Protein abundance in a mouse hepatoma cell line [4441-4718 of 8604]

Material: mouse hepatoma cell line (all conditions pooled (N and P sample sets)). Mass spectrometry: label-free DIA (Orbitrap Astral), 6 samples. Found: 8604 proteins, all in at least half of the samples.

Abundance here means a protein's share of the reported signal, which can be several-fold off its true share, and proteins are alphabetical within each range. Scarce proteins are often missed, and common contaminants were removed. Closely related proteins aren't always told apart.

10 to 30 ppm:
• A430005L14Rik (RIKEN cDNA A430005L14 gene)
• Abhd12 (Lysophosphatidylserine lipase ABHD12)
• Abraxas2 (BRISC complex subunit Abraxas 2)
• Abt1 (Activator of basal transcription 1)
• Acad11 (Acyl-CoA dehydrogenase family member 11)
• Ada (Adenosine deaminase)
• Adgrl2 (Adhesion G protein-coupled receptor L2)
• Adprh (ADP-ribosylhydrolase ARH1)
• Ak1 (Adenylate kinase isoenzyme 1)
• Aldh3b1 (Aldehyde dehydrogenase family 3 member B1)
• Alg9 (Alpha-1,2-mannosyltransferase ALG9)
• Angel2 (Protein angel homolog 2)
• Ankib1 (Ankyrin repeat and IBR domain-containing protein 1)
• Anks1a (Ankyrin repeat and SAM domain-containing protein 1A)
• Ankzf1 (tRNA endonuclease ANKZF1)
• Ano10 (Anoctamin-10)
• Aph1a (Gamma-secretase subunit APH-1A)
• Arfip2 (Arfaptin-2)
• Arhgap27 (Rho GTPase-activating protein 27)
• Arhgef12 (Rho guanine nucleotide exchange factor 12)
• Arid5b (AT-rich interactive domain-containing protein 5B)
• Atg16l1 (Autophagy-related protein 16-1)
• Atp11b (Phospholipid-transporting ATPase IF)
• Atp6v1h (V-type proton ATPase subunit H)
• Aurkb (Aurora kinase B)
• B4galt1 (Beta-1,4-galactosyltransferase 1)
• Babam1 (BRISC and BRCA1-A complex member 1)
• Bag5 (BAG family molecular chaperone regulator 5)
• Bcl10 (B-cell lymphoma/leukemia 10)
• Bcl7a (B-cell CLL/lymphoma 7 protein family member A)
• Bend3 (BEN domain-containing protein 3)
• Bst2 (Bone marrow stromal antigen 2)
• Casp9 (Caspase-9)
• Cav2 (Caveolin-2)
• Cc2d1b (Coiled-coil and C2 domain-containing protein 1B)
• Ccdc137 (Coiled-coil domain-containing protein 137)
• Ccm2 (Cerebral cavernous malformations protein 2 homolog)
• Ccnd1 (G1/S-specific cyclin-D1)
• Cdk17 (Cyclin-dependent kinase 17)
• Cdkn2c (Cyclin-dependent kinase 4 inhibitor C)
• Cdt1 (DNA replication factor Cdt1)
• Clcn7 (H(+)/Cl(-) exchange transporter 7)
• Clk3 (Dual specificity protein kinase CLK3)
• Cmpk2 (UMP-CMP kinase 2, mitochondrial)
• Cnot10 (CCR4-NOT transcription complex subunit 10)
• Coq4 (Ubiquinone biosynthesis protein COQ4 homolog, mitochondrial)
• Cpq (Carboxypeptidase Q)
• Crim1 (Cysteine-rich motor neuron 1 protein)
• Crlf3 (Cytokine receptor-like factor 3)
• Cryab (Alpha-crystallin B chain)
• Csnk1e (Casein kinase I isoform epsilon)
• Ctdp1 (RNA polymerase II subunit A C-terminal domain phosphatase)
• Ctnnbip1 (Beta-catenin-interacting protein 1)
• Ctu2 (Cytoplasmic tRNA 2-thiolation protein 2)
• Cyp51a1 (Lanosterol 14-alpha demethylase)
• Czib (CXXC motif containing zinc binding protein)
• Dcaf5 (DDB1- and CUL4-associated factor 5)
• Dcaf7 (DDB1- and CUL4-associated factor 7)
• Ddb2 (DNA damage-binding protein 2)
• Ddx50 (ATP-dependent RNA helicase DDX50)
• Degs1 (Sphingolipid delta(4)-desaturase DES1)
• Dennd10 (DENN domain-containing protein 10)
• Dhx33 (ATP-dependent RNA helicase DHX33)
• Dis3l2 (DIS3-like exonuclease 2)
• Dlgap5 (Disks large-associated protein 5)
• Dnaaf10 (Dynein axonemal assembly factor 10)
• Dnah8 (Dynein axonemal heavy chain 8)
• Dnmt3a (DNA (cytosine-5)-methyltransferase 3A)
• Dop1a (Protein DOP1A)
• Dpp7 (Dipeptidyl peptidase 2)
• Dusp9 (Dual specificity protein phosphatase)
• Ece1 (Endothelin-converting enzyme 1)
• Eef1akmt1 (EEF1A lysine methyltransferase 1)
• Eef1akmt2 (EEF1A lysine methyltransferase 2)
• Ehmt1 (Histone-lysine N-methyltransferase EHMT1)
• Eif1ad (Probable RNA-binding protein EIF1AD)
• Eif2d (Eukaryotic translation initiation factor 2D)
• Eif4enif1 (Eukaryotic translation initiation factor 4E transporter)
• Elmod2 (ELMO domain-containing protein 2)
• Eloa (Elongin-A)
• Elovl7 (Very long chain fatty acid elongase 7)
• Elp5 (Elongator complex protein 5)
• Ercc3 (General transcription and DNA repair factor IIH helicase/translocase subunit XPB)
• Exd2 (Exonuclease 3'-5' domain-containing protein 2)
• Ext2 (Exostosin-2)
• Extl2 (Exostosin-like 2)
• Eya3 (Protein phosphatase EYA3)
• Fam133b (Protein FAM133B)
• Fgd6 (FYVE, RhoGEF and PH domain-containing protein 6)
• Fkbp7 (Peptidyl-prolyl cis-trans isomerase FKBP7)
• Flvcr1 (Choline/ethanolamine transporter FLVCR1)
• Fuca1 (Tissue alpha-L-fucosidase)
• Gabpb1 (GA-binding protein subunit beta-1)
• Gipc1 (PDZ domain-containing protein GIPC1)
• Gm50478 (Predicted gene, 50478)
• Golph3l (Golgi phosphoprotein 3-like)
• Gopc (Golgi-associated PDZ and coiled-coil motif-containing protein)
• Gorasp1 (Golgi reassembly-stacking protein 1)
• Gpatch8 (G patch domain-containing protein 8)
• Gpbp1 (Vasculin)
• Grb7 (Growth factor receptor-bound protein 7)
• Gtf2e2 (General transcription factor IIE subunit 2)
• Guf1 (Translation factor Guf1, mitochondrial)
• Gvin1 (Interferon-induced very large GTPase 1)
• Heatr5a (HEAT repeat-containing protein 5A)
• Hectd1 (E3 ubiquitin-protein ligase HECTD1)
• Hectd3 (E3 ubiquitin-protein ligase HECTD3)
• Herc4 (Probable E3 ubiquitin-protein ligase HERC4)
• Hmmr (Hyaluronan mediated motility receptor)
• Ifi47 (Immunity related GTPase family D)
• Ift22 (Intraflagellar transport protein 22 homolog)
• Igsf8 (Immunoglobulin superfamily member 8)
• Ikbkg (NF-kappa-B essential modulator)
• Impdh1 (Inosine-5'-monophosphate dehydrogenase 1)
• Ino80b (INO80 complex subunit B)
• Ipo13 (Importin-13)
• Ivns1abp (Influenza virus NS1A-binding protein homolog)
• Jak2 (Tyrosine-protein kinase JAK2)
• Jmjd1c (Probable JmjC domain-containing histone demethylation protein 2C)
• Kdm5b (Lysine-specific demethylase 5B)
• Kdm6a (Lysine-specific demethylase 6A)
• Khdc4 (KH homology domain-containing protein 4)
• Kif11 (Kinesin-like protein KIF11)
• Kif1c (Kinesin-like protein KIF1C)
• Kif21b (Kinesin-like protein KIF21B)
• Kif23 (Kinesin-like protein KIF23)
• Kifap3 (Kinesin-associated protein 3)
• Klf13 (Krueppel-like factor 13)
• Klhl26 (Kelch-like protein 26)
• Lamtor3 (Ragulator complex protein LAMTOR3)
• Ldlrap1 (Low density lipoprotein receptor adapter protein 1)
• Lgals8 (Galectin-8)
• Lgr5 (Leucine-rich repeat-containing G-protein coupled receptor 5)
• Llph (Protein LLP homolog)
• Lrch1 (Leucine-rich repeat and calponin homology domain-containing protein 1)
• Lrp1b (Low-density lipoprotein receptor-related protein 1B)
• Ltbp3 (Latent-transforming growth factor beta-binding protein 3)
• Mafk (Transcription factor MafK)
• Man2a2 (Alpha-mannosidase 2x)
• Mars2 (Methionine--tRNA ligase, mitochondrial)
• Med11 (Mediator of RNA polymerase II transcription subunit 11)
• Med18 (Mediator of RNA polymerase II transcription subunit 18)
• Mis12 (Protein MIS12 homolog)
• Mkrn2 (E3 ubiquitin-protein ligase makorin-2)
• Morc3 (MORC family CW-type zinc finger protein 3)
• Mphosph8 (M-phase phosphoprotein 8)
• Mrm1 (rRNA methyltransferase 1, mitochondrial)
• Mtatp6 (ATP synthase F(0) complex subunit a)
• Mtcl2 (Microtubule cross-linking factor 2)
• Mthfs (5-formyltetrahydrofolate cyclo-ligase)
• Mvb12a (Multivesicular body subunit 12A)
• Myl6b (Myosin light chain 6B)
• Mzt1 (Mitotic-spindle organizing protein 1)
• Naa20 (N-alpha-acetyltransferase 20)
• Nbr1 (Next to BRCA1 gene 1 protein)
• Nde1 (Nuclear distribution protein nudE homolog 1)
• Nek9 (Serine/threonine-protein kinase Nek9)
• Nhlrc3 (NHL repeat-containing protein 3)
• Nmnat1 (Nicotinamide/nicotinic acid mononucleotide adenylyltransferase 1)
• Nqo1 (NAD(P)H dehydrogenase [quinone] 1)
• Nrn1 (Neuritin)
• Nrp1 (Neuropilin-1)
• Nsmce4a (Non-structural maintenance of chromosomes element 4)
• Ntan1 (Protein N-terminal asparagine amidohydrolase)
• Nudt19 (Acyl-coenzyme A diphosphatase NUDT19)
• Nup210 (Nuclear pore membrane glycoprotein 210)
• Osbpl11 (Oxysterol-binding protein-related protein 11)
• Pan3 (PAN2-PAN3 deadenylation complex subunit Pan3)
• Pdpr (Pyruvate dehydrogenase phosphatase regulatory subunit, mitochondrial)
• Pdzd8 (PDZ domain-containing protein 8)
• Pef1 (Peflin)
• Pigk (GPI-anchor transamidase)
• Pik3r4 (Phosphoinositide 3-kinase regulatory subunit 4)
• Pip4k2b (Phosphatidylinositol 5-phosphate 4-kinase type-2 beta)
• Pkn1 (Serine/threonine-protein kinase N1)
• Pola2 (DNA polymerase alpha subunit B)
• Pold2 (DNA polymerase delta subunit 2)
• Polr3e (DNA-directed RNA polymerase III subunit RPC5)
• Pphln1 (Periphilin-1)
• Ppm1a (Protein phosphatase 1A)
• Ppp1r14b (Protein phosphatase 1 regulatory subunit 14B)
• Ppp2r1b (Serine/threonine-protein phosphatase 2A 65 kDa regulatory subunit A beta isoform)
• Prrc2b (Protein PRRC2B)
• R3hcc1 (R3H and coiled-coil domain-containing protein 1)
• Rab24 (Ras-related protein Rab-24)
• Rabl3 (Rab-like protein 3)
• Rbm47 (RNA-binding protein 47)
• Rell1 (RELT-like protein 1)
• Riox1 (Ribosomal oxygenase 1)
• Ripk2 (Receptor-interacting serine/threonine-protein kinase 2)
• Ripor1 (Rho family-interacting cell polarization regulator 1)
• Rmdn2 (Regulator of microtubule dynamics protein 2)
• Rmnd5a (E3 ubiquitin-protein ligase RMND5A)
• Rnf11 (RING finger protein 11)
• Rnf214 (RING finger protein 214)
• Rnf6 (E3 ubiquitin-protein ligase RNF6)
• RO60 (RNA-binding protein Ro60)
• Romo1 (Reactive oxygen species modulator 1)
• rp9 (Retinitis pigmentosa 9 protein homolog)
• Rpp25l (Ribonuclease P protein subunit p25-like protein)
• Rptor (Regulatory-associated protein of mTOR)
• Rsbn1 (Lysine-specific demethylase 9)
• Rsrc1 (Serine/Arginine-related protein 53)
• Rtn4ip1 (NAD(P)H oxidoreductase RTN4IP1, mitochondrial)
• Rxrb (Retinoic acid receptor RXR-beta)
• Sash1 (SAM and SH3 domain-containing protein 1)
• Scyl1 (N-terminal kinase-like protein)
• Sec22a (Vesicle-trafficking protein SEC22a)
• Sft2d2 (Vesicle transport protein SFT2B)
• Sgsh (N-sulfoglucosamine sulfohydrolase)
• Sh2b1 (SH2B adapter protein 1)
• Sh3bgrl3 (SH3 domain-binding glutamic acid-rich-like protein 3)
• Slc29a1 (Equilibrative nucleoside transporter 1)
• Slc35b2 (Adenosine 3'-phospho 5'-phosphosulfate transporter 1)
• Slc37a4 (Solute carrier family 37 (glucose-6-phosphate transporter), member 4)
• Slc44a3 (Choline transporter-like protein 3)
• Smc6 (Structural maintenance of chromosomes protein 6)
• Sox5 (Transcription factor SOX-5)
• Sp100 (Nuclear autoantigen Sp-100)
• Stk16 (Serine/threonine-protein kinase 16)
• Stxbp5 (Syntaxin-binding protein 5)
• Surf1 (Surfeit locus protein 1)
• Tada3 (Transcriptional adapter 3)
• Taf3 (Transcription initiation factor TFIID subunit 3)
• Tasor2 (Protein TASOR 2)
• Tbc1d17 (TBC1 domain family member 17)
• Tead1 (Transcriptional enhancer factor TEF-1)
• Tfdp1 (Transcription factor Dp-1)
• Them4 (Acyl-coenzyme A thioesterase THEM4)
• Tigar (Fructose-2,6-bisphosphatase TIGAR)
• Tlcd1 (TLC domain-containing protein 1)
• Tmem11 (Transmembrane protein 11, mitochondrial)
• Tmem129 (E3 ubiquitin-protein ligase TM129)
• Tmem168 (Transmembrane protein 168)
• Tmem254 (Transmembrane protein 254)
• Tmem41b (Transmembrane protein 41B)
• Tnip1 (TNFAIP3-interacting protein 1)
• Tnrc6a (Trinucleotide repeat-containing gene 6A protein)
• Tor4a (Torsin-4A)
• Tp53 (Cellular tumor antigen p53)
• Trappc13 (Trafficking protein particle complex subunit 13)
• Trappc4 (Trafficking protein particle complex subunit 4)
• Trim11 (E3 ubiquitin-protein ligase TRIM11)
• Trim27 (Zinc finger protein RFP)
• Trub2 (Pseudouridylate synthase TRUB2, mitochondrial)
• Tsen34 (tRNA-splicing endonuclease subunit Sen34)
• Tspan15 (Tetraspanin-15)
• Ttc38 (Tetratricopeptide repeat protein 38)
• Tubgcp6 (Gamma-tubulin complex component 6)
• Txn2 (Thioredoxin, mitochondrial)
• Txndc11 (Thioredoxin domain-containing protein 11)
• Ube2f (NEDD8-conjugating enzyme UBE2F)
• Ubn2 (Ubinuclein-2)
• Ubp1 (Upstream-binding protein 1)
• Ubr2 (E3 ubiquitin-protein ligase UBR2)
• Use1 (Vesicle transport protein USE1)
• Usp3 (Ubiquitin carboxyl-terminal hydrolase 3)
• Usp40 (Ubiquitin carboxyl-terminal hydrolase 40)
• Vil1 (Villin-1)
• Vps13b (Intermembrane lipid transfer protein VPS13B)
• Wdr55 (WD repeat-containing protein 55)
• Wipi2 (WD repeat domain phosphoinositide-interacting protein 2)
• Wrap53 (Telomerase Cajal body protein 1)
• Xpa (DNA repair protein complementing XP-A cells homolog)
• Xrcc5 (X-ray repair cross-complementing protein 5)
• Yif1b (Protein YIF1B)
• Yipf6 (Protein YIPF6)
• Zc3h10 (Zinc finger CCCH domain-containing protein 10)
• Zdhhc13 (Palmitoyltransferase ZDHHC13)
• Zfp57 (Zinc finger protein 57)
• Zfp937 (Zinc finger protein 937)
• Zfyve16 (Zinc finger FYVE domain-containing protein 16)
• Zmynd11 (Zinc finger MYND domain-containing protein 11)
• Znf568 (Zinc finger protein 568)
• Znf592 (Zinc finger protein 592)
• Znf865 (Zinc finger protein 865)
• Znfx1 (NFX1-type zinc finger-containing protein 1)
• Zng1 (Zinc-regulated GTPase metalloprotein activator 1)